== Equus caballus MRPL24 (mitochondrial ribosomal protein L24) ==

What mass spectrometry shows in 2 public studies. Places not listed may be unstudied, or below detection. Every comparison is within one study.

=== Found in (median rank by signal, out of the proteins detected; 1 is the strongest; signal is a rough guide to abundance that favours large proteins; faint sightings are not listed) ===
• left ventricle [no. 1500 of 3600 (2 studies, 830 to 2100)]
• left atrium [no. 1800 of 3800 (2 studies, 950 to 2600)]
• right atrium [no. 1800 of 3900 (2 studies, 1000 to 2500)]
• right ventricle [no. 2300 of 4600 (1 study)]